**GSTP1 – Glutathione S-transferase P in Sus scrofa**

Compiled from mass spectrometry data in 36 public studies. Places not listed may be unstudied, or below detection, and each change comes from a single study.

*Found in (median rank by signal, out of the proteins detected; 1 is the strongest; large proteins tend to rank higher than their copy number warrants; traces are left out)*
  stomach pylorus  #22 of 3000 (1 study)
  ileum  #30 of 3300 (1 study)
  distal colon  #32 of 3200 (1 study)
  proximal colon  #44 of 3500 (1 study)
  jejunum  #47 of 3500 (1 study)
  duodenum  #49 of 3500 (1 study)
  retina  #23 of 610 (3 studies, 13 to 27)
  stomach fundus  #46 of 2400 (1 study)
  bladder urothelium  #21 of 490 (1 study)
  lung  #81 of 6100 (1 study)
  Sertoli cells  #8 of 59 (1 study)
  jejunum (Sus scrofa domesticus with Porcine epidemic diarrhea virus)  #38 of 1300 (1 study)
  jejunum  #41 of 1300 (1 study)
  cerebral cortex  #78 of 4600 (1 study)
  caudate nucleus  #88 of 5100 (1 study)
  pancreatic ductal organoids  #120 of 8300 (1 study)
  peripheral blood mononuclear cells  #120 of 2800 (1 study)
  breast  #110 of 2200 (1 study)
  cecum  #180 of 3500 (1 study)
  articular cartilage  #73 of 520 (1 study)
  pancreas  #280 of 6500 (2 studies, 210 to 340)
  left atrium  #280 of 5200 (1 study)
  fermented sausage (Sus scrofa with Lactococcus lactis)  #190 of 1900 (1 study)
  right atrium  #320 of 5200 (1 study)
  artery  #210 of 2100 (1 study)
  right ventricle  #340 of 5000 (1 study)
  endometrium  #390 of 5100 (1 study)
  heart left ventricle  #330 of 3500 (1 study)
  skeletal muscle  #170 of 780 (1 study)
  vocal fold  #240 of 1600 (1 study)
  left ventricle  #440 of 5000 (1 study)
  small intestine submucosa  #250 of 1300 (1 study)
  heart  #360 of 2400 (1 study)
  blood plasma  #270 of 1000 (1 study)
  anterior pituitary cells  #760 of 6400 (1 study)
  glomerulus  #390 of 1400 (1 study)
  cerebrospinal fluid  #310 of 740 (1 study)
  heart  #450 of 1400 (1 study)
  kidney  #750 of 3300 (1 study)
  liver  #560 of 1900 (1 study)
  granulosa cells  #1100 of 3700 (2 studies, 920 to 1200)
  sperm  #730 of 1700 (1 study)
  sperm  #860 of 1800 (1 study)

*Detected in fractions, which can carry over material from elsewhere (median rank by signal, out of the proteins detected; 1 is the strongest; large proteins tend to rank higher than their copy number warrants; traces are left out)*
  seminal plasma, extracellular vesicles  #99 of 1400 (2 studies, 87 to 110)
  artery, decellularized extracellular matrix  #250 of 2400 (1 study)
  gastric parietal cells, stimulation-associated vesicles  #360 of 2400 (1 study)
  gastric parietal cells, tubulovesicles  #370 of 2400 (1 study)
  breast, decellularized extracellular matrix  #330 of 1300 (1 study)

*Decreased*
  postnatal day 28 vs adult — liver microsomes of Göttingen minipigs — 1.7-fold (n=4)
  postnatal day 7 vs adult — liver microsomes of Göttingen minipigs — 1.6-fold (n=4)
  postnatal day 3 vs adult — liver microsomes of Göttingen minipigs — 1.7-fold (n=4)